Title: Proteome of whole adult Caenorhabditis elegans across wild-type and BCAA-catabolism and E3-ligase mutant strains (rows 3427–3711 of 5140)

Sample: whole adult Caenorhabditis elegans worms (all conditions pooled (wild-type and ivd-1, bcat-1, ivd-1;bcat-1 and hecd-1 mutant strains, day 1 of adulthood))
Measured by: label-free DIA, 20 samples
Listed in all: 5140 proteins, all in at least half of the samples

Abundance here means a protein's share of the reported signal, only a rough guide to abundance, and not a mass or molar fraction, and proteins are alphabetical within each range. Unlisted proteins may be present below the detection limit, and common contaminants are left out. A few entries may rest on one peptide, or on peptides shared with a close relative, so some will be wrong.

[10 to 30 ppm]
WD repeat-containing protein 55 (3E324) [G5EEZ4]; Acyl-coenzyme A oxidase acox-3 (acox-3) [Q20992]; ALG-1 INteracting protein (ain-2) [H2KY58]; GDP-Man:Man(3)GlcNAc(2)-PP-Dol alpha-1,2-mannosyltransferase (algn-11) [P53993]; Allophagy receptor allo-1 (allo-1) [Q9U389]; Alpha-mannosidase (aman-2) [Q2PJ74]; TUG ubiquitin-like domain-containing protein (B0024.10) [Q17425]; BED-type domain-containing protein (B0035.1) [Q9U3S8]; Uncharacterized protein (B0261.8) [Q7Z116]; Uncharacterized protein B0303.7 (B0303.7) [P34258]; Uncharacterized protein B0495.5 (B0495.5) [Q09214]; FHA domain-containing protein (B0511.7) [O61817]; polyribonucleotide nucleotidyltransferase (BE0003N10.1) [Q965N3]; BUD13 homolog (bud-13) [P30640]; Citramalyl-CoA lyase, mitochondrial (C01G10.7) [Q93167]; DUF1248 domain-containing protein (C03G6.17) [O01460]; Phosphoprotein (C05C12.5) [Q17648]; ATP synthase subunit s, mitochondrial (C05C8.1) [O16314]; Putative hydroxypyruvate isomerase (C05D11.5) [Q11185]; Probable oligoribonuclease (C08B6.8) [Q17819]; Uncharacterized protein (C10B5.3) [O16319]; GRIP domain-containing protein (C18C4.5) [H2KYV8]; Fcf2 domain-containing protein (C18D11.3) [Q9XTZ3]; K Homology domain-containing protein (C23H3.3) [A9Z1L6]; Esterase C25G4.2 (C25G4.2) [Q18169]; Cytochrome c oxidase assembly protein COX20, mitochondrial (C26B2.7) [Q18196]; Uncharacterized protein C26F1.3 (C26F1.3) [Q18232]; asparaginase (C27A7.5) [A5Z2U5].
CCHC-type domain-containing protein (C27B7.5) [Q18244]; protein-disulfide reductase (C30H6.8) [Q9XVR3]; Glutamyl-tRNA(Gln) amidotransferase subunit B, mitochondrial (C39B5.6) [Q9N5X5]; MARVEL domain-containing protein (C39H7.4) [Q18550]; RRM domain-containing protein (C44B7.2) [Q95QR5]; Telo_bind domain-containing protein (C49A9.2) [O44154]; Fibrinogen C-terminal domain-containing protein (C49C8.5) [Q18705]; Major facilitator superfamily (MFS) profile domain-containing protein (C53B4.3) [Q18797]; DeHydrogenases, Short chain (C55A6.3) [P90778]; Uncharacterized protein C56G2.3 (C56G2.3) [Q09287]; Putative carbonic anhydrase 5 (cah-5) [Q10462]; Cation transporting ATPase (catp-3) [O16331]; Coiled-coil and C2 domain-containing protein 1-like (ccct-1) [Q9U2M8]; Cysteine dioxygenase 1 (cdo-1) [Q20893]; Cell death abnormality protein 2 (ced-2) [Q9NHC3]; Protein CASP (ceh-44) [Q8IA98]; mRNA-capping enzyme (cel-1) [Q17607]; UTP--glucose-1-phosphate uridylyltransferase (CELE_D1005.2) [Q18910]; ATP-dependent Clp protease ATP-binding subunit clpX-like, mitochondrial (CELE_D2030.2) [P90788]; Saposin B-type domain-containing protein (CELE_F07G6.10) [A3FPJ3]; C2H2-type domain-containing protein (CELE_F10E7.2) [Q19307]; Phosphatidic acid phosphatase type 2/haloperoxidase domain-containing protein (CELE_F13E6.5) [Q19403]; IBR domain-containing protein (CELE_F14F9.4) [Q9GUC8]; CHK kinase-like domain-containing protein (CELE_F20D6.5) [Q19647]; Snurportin-1 (CELE_F23F1.5) [O17066]; DeHydrogenases, Short chain (CELE_F25D1.5) [Q19774]; Signal recognition particle 14 kDa protein (CELE_F25G6.9) [O16928]; Transmembrane protein 242 (CELE_F28D9.4) [D5MNM9].
PIN domain-containing protein (CELE_F30A10.9) [Q93638]; Methyltransferase-like protein 17, mitochondrial (CELE_F32A7.4) [P91862]; Pre-mRNA-splicing factor 18 (CELE_F32B6.3) [O45431]; DUF2013 domain-containing protein (CELE_F41G3.6) [Q20287]; Serine/arginine repetitive matrix protein 2-like (CELE_F49C12.15) [G5EEX7]; CHK kinase-like domain-containing protein (CELE_F49C12.7) [Q20584]; Probable ribosome biogenesis protein CELE_F52C12.2 (CELE_F52C12.2) [Q95X18]; DUF19 domain-containing protein (CELE_F54E4.3) [Q93786]; Telomere_reg-2 domain-containing protein (CELE_F55A12.5) [O01756]; DUF19 domain-containing protein (CELE_F56C9.7) [Q20865]; Uncharacterized protein (CELE_F59A2.2) [B6VQ41]; C6 domain-containing protein (CELE_F59A6.12) [Q2V4S7]; RNA helicase (CELE_H20J04.4) [Q2WF63]; Methyltransferase domain-containing protein (CELE_H20J04.9) [Q4W5T6]; Ribonuclease P protein subunit p30 (CELE_H35B03.2) [V6CJB4]; Apple domain-containing protein (CELE_H42K12.3) [O17347]; Tr-type G domain-containing protein (CELE_K07A12.4) [P90922]; NUC153 domain-containing protein (CELE_K07F5.14) [Q21298]; Major facilitator superfamily (MFS) profile domain-containing protein (CELE_K11D9.3) [G5EEI9]; Beta-catenin-like protein 1 N-terminal domain-containing protein (CELE_M01E11.2) [P91401]; VWFD domain-containing protein (CELE_M01F1.8) [Q7YXB7]; Decapping nuclease (CELE_M01G12.9) [O62317]; EF-hand domain-containing protein (CELE_M04F3.4) [Q95Y96]; Probable ATP-dependent RNA helicase DDX52 (CELE_R05D11.4) [Q21736]; Uncharacterized protein (CELE_R07E5.7) [Q21821]; Protein yippee-like (CELE_R08B4.3) [Q9XVW5]; Uncharacterized protein (CELE_R08E3.2) [Q21849]; Phenazine biosynthesis-like domain-containing protein (CELE_T04A11.1) [G5EG50].
Phenazine biosynthesis-like domain-containing protein (CELE_T04A11.2) [G5ECB5]; CHK kinase-like domain-containing protein (CELE_T16G1.7) [Q9U368]; Choline/carnitine acyltransferase domain-containing protein (CELE_T20B3.1) [Q9XUN8]; Uncharacterized protein (CELE_T27A10.6) [Q22822]; Kinesin motor domain-containing protein (CELE_T28C6.7) [C6KRI9]; legumain (CELE_T28H10.3) [G5EBF4]; Protein kinase domain-containing protein (CELE_W07G4.3) [Q23215]; Secreted protein (CELE_W09C3.7) [P91532]; Saposin B-type domain-containing protein (CELE_Y106G6H.1) [Q9U301]; Helicase sen1 (CELE_Y111B2A.3) [Q9NEM5]; Transmembrane protein (CELE_Y37H2A.14) [A5PEY0]; DUF3945 domain-containing protein (CELE_Y38E10A.17) [Q9NAJ4]; Secreted protein (CELE_Y39B6A.5) [Q9NET2]; Coiled-coil domain-containing protein 86 (CELE_Y40B1B.7) [Q9XWP4]; Lipoprotein (CELE_Y43F8A.2) [Q9U2G6]; protein disulfide-isomerase (CELE_Y49E10.4) [Q9XTU8]; Uncharacterized protein (CELE_Y50D7A.11) [Q7YZG6]; tRNA-uridine aminocarboxypropyltransferase 1 (CELE_Y53C12A.10) [B7WNB4]; GDT1 family protein (CELE_Y54F10AL.1) [H2KZK9]; ATP-dependent RNA helicase DDX1 (CELE_Y55F3BR.1) [Q9N341]; Vitelline membrane outer layer protein 1 (CELE_Y57G11A.2) [G5EBG1]; Ribonuclease P protein subunit p20 (CELE_Y62E10A.2) [Q9U1X8]; Low molecular weight phosphotyrosine protein phosphatase (CELE_Y94H6A.7) [A7WK41]; T20D4.11-like domain-containing protein (CELE_ZK105.1) [Q965Z4]; Uncharacterized protein (CELE_ZK1127.6) [Q23398]; E3 SUMO-protein ligase NSE2 (CELE_ZK1248.11) [Q23420]; BOS complex subunit TMEM147 (CELE_ZK418.5) [Q23483]; LIM zinc-binding domain-containing protein (CELE_ZK622.4) [Q95PW6].
Ceramide glucosyltransferase 3 (cgt-3) [Q21054]; Chromodomain-helicase-DNA-binding protein 3 homolog (chd-3) [Q22516]; Cyclin-dependent kinases regulatory subunit (cks-1) [Q17868]; C-type LECtin (clec-265) [Q21471]; C-type LECtin (clec-4) [Q9NAK5]; Metal transporter cnnm-1 (cnnm-1) [A3QM97]; Cuticle collagen 10 (col-10) [Q17460]; COLlagen (col-103) [O45114]; COLlagen (col-129) [Q21556]; Cuticle collagen 38 (col-38) [Q20754]; Cleavage and Polyadenylation Factor (cpf-1) [Q19864]; CyPIN (Guanine aminohydrolase) homolog (cpin-1) [Q20166]; Cleavage and Polyadenylation Specificity Factor (cpsf-4) [Q7YTG9]; COP9 signalosome complex subunit 2 (csn-2) [O01422]; G2/mitotic-specific cyclin-B1 (cyb-1) [Q10653]; Peptidyl-prolyl cis-trans isomerase 9 (cyn-9) [Q09637]; CYtochrome P450 family (cyp-37a1) [Q9XVA6]; Lariat debranching enzyme (dbr-1) [Q966M6]; D-aspartate oxidase 2 (ddo-2) [Q19564]; D-aspartate oxidase 3 (ddo-3) [O01739]; Probable 2,4-dienoyl-CoA reductase 3 [(3E)-enoyl-CoA-producing] (decr-1.3) [Q22230]; Deoxyhypusine synthase (dhps-1) [Q9XXJ0]; DIS3-like exonuclease 2 (disl-2) [Q09568]; DNaJ domain (Prokaryotic heat shock protein) (dnj-14) [E5QCE7]; DnaJ homolog dnj-2 (dnj-2) [Q17433]; Transcription factor dpl-1 (dpl-1) [Q22703]; Uncharacterized protein E02H1.5 (E02H1.5) [Q09526]; EEA1 (eea-1) [G5ED80].
Egalitarian protein homolog (egal-1) [Q17902]; Carboxypeptidase E (egl-21) [O17754]; Eukaryotic Initiation Factor (eif-2d) [Q18186]; Long chain fatty acid elongase 2 (elo-2) [Q9XVQ9]; Cell division cycle protein 16 homolog (emb-27) [G5EG38]; Embryonic mRna (mRNA) Anterior (era-1) [O45146]; Endoplasmic reticulum oxidoreductin-1 (ero-1) [Q7YTU4]; Yeast ERV (ER to Golgi transport Vesicle protein) homolog (erv-46) [Q93878]; ETHE1 (Human ETHylmalonic Encephalopathy) homolog (ethe-1) [O17636]; ELAV-Type RNA binding-protein family (etr-1) [A0A0K3AUP0]; DNA-(apurinic or apyrimidinic site) lyase (exo-3) [G5EBR7]; EXOSome (Multiexonuclease complex) component (exos-8) [Q95QG7]; Uncharacterized protein F10E9.4 (F10E9.4) [P34398]; Uncharacterized protein F19C6.2 (F19C6.2) [Q09307]; MIP18 family protein F45G2.10 (F45G2.10) [O62252]; Enolase-phosphatase E1 (F58H1.3) [Q21012]; F-box C protein (fbxc-50) [O16541]; RNA polymerase II subunit A C-terminal domain phosphatase (fcp-1) [Q95QG8]; FERM domain (Protein4.1-ezrin-radixin-moesin) family (frm-4) [H2KYZ6]; Alpha-(1,6)-fucosyltransferase (fut-8) [G5EFE7]; Receptor-type guanylate cyclase gcy-28 (gcy-28) [Q86GV3]; Probable glutamine synthetase (gln-2) [P34497]; Probable N-acetylgalactosaminyltransferase 7 (gly-7) [O61397]; Guanine nucleotide-binding protein alpha-7 subunit (gpa-7) [Q21917]; GRound-Like (Grd related) (grl-5) [Q9N3V3]; Glycine Rich Secreted Protein (grsp-4) [P91207]; Glutathione S-Transferase (gst-12) [Q93695]; HAlF transporter (PGP related) (haf-7) [Q9U275].
Histone AcetylTransferase (hat-1) [Q21484]; HECtD1 ubiquitin ligase homolog (hecd-1) [V6CJX7]; Small RNA 2'-O-methyltransferase (henn-1) [P34283]; HECT and RCC domain E3 ubiquitin ligase (herc-1) [Q9BL11]; Alpha-catenin-like protein hmp-1 (hmp-1) [P90947]; Hypersensitive to pore-forming toxin protein 40 (hpo-40) [Q23647]; Heavy chain, Unconventional Myosin (hum-8) [H2L0I7]; Isoleucyl Amino-acyl tRNA Synthetase (iars-2) [E2JL03]; Protein isy-1 (isy-1) [Q20716]; Bifunctional lysine-specific demethylase and histidyl-hydroxylase NO66 (jmjc-1) [O01658]; UPF0046 protein K07C11.7 (K07C11.7) [Q21268]; KLOtho (Mammalian aging-associated protein) homolog (klo-1) [Q18758]; Beta-LACTamase domain containing (lact-1) [Q20489]; Protein let-418 (let-418) [G5EBZ4]; Lipoyl synthase, mitochondrial (lias-1) [Q21452]; Protein linkin (lnkn-1) [P30639]; LiPid Depleted (lpd-2) [Q8IG68]; Protein mac-1 (mac-1) [Q9NAG4]; Serine/threonine-protein kinase max-2 (max-2) [G5EGQ3]; C3H1-type domain-containing protein (mex-1) [G5ECB9]; MIF-like protein mif-3 (mif-3) [P90835]; Mitotic chromosome and X-chromosome-associated protein mix-1 (mix-1) [Q09591]; SAM domain-containing protein (mlt-3) [Q9U2L2]; Uncharacterized protein (mlt-8) [O02106]; ABC-type glutathione-S-conjugate transporter (mrp-2) [Q20943]; Multidrug resistance protein mrp-7 (mrp-7) [Q9U2G5]; Mitochondrial Ribosomal Protein, Small (mrps-18a) [Q95PY4]; Metaxin-2 homolog (mtx-2) [P34599].
MVB (Yeast MultiVesicular Body sorting factor) related (mvb-12) [Q17687]; Zinc metalloproteinase nas-37 (nas-37) [Q93243]; Immunoglobulin domain-containing protein F02G3.1 (ncam-1) [Q19128]; Transmembrane protein NDG-4 (ndg-4) [G5EF61]; Putative nudix hydrolase 2 (ndx-2) [O61902]; Serine/threonine-protein kinase nekl-3 (nekl-3) [G5EFM9]; Nitrilase and fragile histidine triad fusion protein NitFhit (nft-1) [O76463]; NHL (Ring finger b-box coiled coil) domain containing (nhl-2) [Q19818]; Na(+)/H(+) exchanger protein 2 (nhx-2) [Q8T5S1]; NOmpA Homolog (Drosophila nompA: no mechanoreceptor potential A) (noah-2) [Q9XUE5]; Nematode Specific Peptide family, group D (nspd-10) [Q8IA53]; RNA polymerase II-associated factor 1 homolog (pafo-1) [P90783]; Partitioning defective protein 6 (par-6) [Q9NAN2]; PolyBRoMo domain containing (pbrm-1) [G5EEY5]; Piezo-type mechanosensitive ion channel component 1 (pezo-1) [A0A061ACU2]; Protein kinase C-like 1B (pkc-1) [P34885]; Protein kinase C-like 2 (pkc-2) [P90980]; Protein kinase C-like 3 (pkc-3) [Q19266]; Protein Kinase N (PKN) homolog (pkn-1) [G5EFX2]; Serine/threonine-protein kinase plk-2 (plk-2) [Q9N2L7]; Mitogen-activated protein kinase pmk-1 (pmk-1) [Q17446]; Peptide-N(4)-(N-acetyl-beta-glucosaminyl)asparagine amidase (png-1) [Q9TW67]; PaNtothenate Kinase (pnk-1) [H2KYP7]; PON (Paraoxonase) and MEC-6 Like (poml-3) [B1V898]; Serine/threonine-protein phosphatase 4 regulatory subunit 1 (ppfr-1) [G5ECH5]; PQBP1 (Polyglutamine tract-binding neurodegeneration protein) homolog (pqbp-1.1) [O16786]; Prion-like-(Q/N-rich)-domain-bearing protein (pqn-74) [Q9XUB6]; Yeast PRP (Splicing factor) related (prp-31) [Q9N592].
Yeast PRP (Splicing factor) related (prp-4) [Q93339]; Protein patched homolog 3 (ptc-3) [H2L0G5]; Putative 6-pyruvoyl tetrahydrobiopterin synthase (ptps-1) [O02058]; Uncharacterized protein R144.12 (R144.12) [Q629J5]; DNA repair protein rad-50 (rad-50) [O44199]; Calcipressin-like protein (rcan-1) [P53806]; Rab proteins geranylgeranyltransferase component A 1 (rep-1) [Q9BKQ5]; NEDD8-activating enzyme E1 catalytic subunit (rfl-1) [Q19360]; Poly(U)-binding-splicing factor rnp-6 (rnp-6) [Q9N3S4]; RNA Polymerase, Class III (C) (rpc-25) [Q23645]; DNA-directed RNA polymerase subunit (rpoa-1) [G5ED21]; Cohesin subunit scc-3 (scc-3) [Q19555]; Yeast SEC homolog (sec-22) [Q94241]; Serine/threonine-protein kinase sel-5 (sel-5) [G5ECQ3]; Separin homolog sep-1 (sep-1) [G5ED39]; SET (Trithorax/polycomb) domain containing (set-30) [Q23084]; SMEK (Dictyostelium Suppressor of MEK null) homolog (smk-1) [H2KYN6]; Small Nuclear RNA (snRNA) Associated protein (sna-2) [Q94050]; U1 small nuclear ribonucleoprotein C (snrp-3) [P90815]; SPINster (Drosophila lysosomal permease) homolog (spin-1) [O01927]; Putative methyltransferase spot-1 (spot-1) [Q10950]; SaPosin-like Protein family (spp-1) [Q22291]; SaPosin-like Protein family (spp-15) [Q9BIC4]; Serine or cysteine protease inhibitor (srp-6) [G5EFH4]; Serpentine Receptor, class R (srr-4) [O44618]; Sun domain-containing protein 1 (sun-1) [Q20924]; SUPpressor (sup-36) [Q94207]; Seven WD repeats, AN11 family (swan-1) [Q93758].
Serine protease inhibitor swm-1 (swm-1) [Q18158]; Suppressor of zyg-1 protein 20 (szy-20) [G5EGU9]; Uncharacterized protein T19C3.4 (T19C3.4) [Q10010]; CRAL-TRIO domain-containing protein T23G5.2 (T23G5.2) [Q03606]; Probable tRNA pseudouridine synthase tag-124 (tag-124) [Q09524]; Putative protein tag-250 (tag-250) [P34344]; Uncharacterized protein (tag-281) [Q9U3J3]; Poly [ADP-ribose] polymerase tankyrase (tank-1) [Q9TXQ1]; Tar DNA-binding protein homolog 1 (tdp-1) [D0VWM8]; Tumorous Enhancer of Glp-1(Gf) (teg-1) [Q9NAH3]; THO Complex (Transcription factor/nuclear export) subunit (thoc-2) [Q18033]; ASC-1 (trip-4) [G5EDK1]; Thioredoxin reductase 1 (trxr-1) [Q17745]; Transcription initiation factor IIB (ttb-1) [O16991]; Thymidylate synthase (tyms-1) [Q9N588]; Ubiquitin carboxyl-terminal hydrolase (ubh-3) [Q965V9]; Putative UDP-glucuronosyltransferase ugt-47 (ugt-47) [Q21706]; UDP-glucuronosyltransferase (ugt-5) [Q23336]; Putative UDP-glucuronosyltransferase ugt-60 (ugt-60) [P34317]; Septin (unc-59) [Q9U334]; Nuclear migration and anchoring protein unc-84 (unc-84) [Q20745]; URI (Unconventional prefoldin RPB5 Interactor) homolog (uri-1) [Q966M4]; U6 snRNA-specific terminal uridylyltransferase (usip-1) [Q23652]; Probable DNA-directed RNA polymerase III subunit RPC6 (W09C3.4) [P91529]; Wings apart-like protein homolog 1 (wapl-1) [H2L0H5]; E3 ubiquitin-protein ligase wwp-1 (wwp-1) [Q9N2Z7]; EXPOrtin (Nuclear export receptor) (xpo-3) [Q9GYQ7]; 5'-3' exoribonuclease 1 (xrn-1) [Q9BHK7].
Enoyl-[acyl-carrier-protein] reductase, mitochondrial (Y48A6B.9) [Q9XXC8]; Tyrosine--tRNA ligase (yars-2) [H2KZL6]; Uncharacterized protein ZK632.12 (ZK632.12) [P34657]; Matrix metalloproteinase-C (zmp-3) [G5EBU3]; Zinc finger putative Transcription Factor family (ztf-4) [Q9TZI2].